Os02g0732500 (Os02g0732500 protein), Oryza sativa

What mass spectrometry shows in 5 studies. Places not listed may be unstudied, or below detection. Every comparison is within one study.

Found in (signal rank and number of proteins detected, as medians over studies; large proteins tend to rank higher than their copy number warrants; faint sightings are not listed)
seed: #1600 of 6000 (1 study)
shoot (Oryza sativa with Rhizoctonia solani): #1500 of 4300 (1 study)
shoot: #1600 of 4300 (1 study)
seedling: #2200 of 4200 (1 study)
leaf: #3800 of 7800 (3 studies, 1900 to 5600)

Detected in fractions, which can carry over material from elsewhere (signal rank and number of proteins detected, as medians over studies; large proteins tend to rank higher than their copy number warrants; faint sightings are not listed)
shoot, extracellular vesicles (Oryza sativa with Rhizoctonia solani): #800 of 3300 (1 study)
shoot, extracellular vesicles: #890 of 3900 (1 study)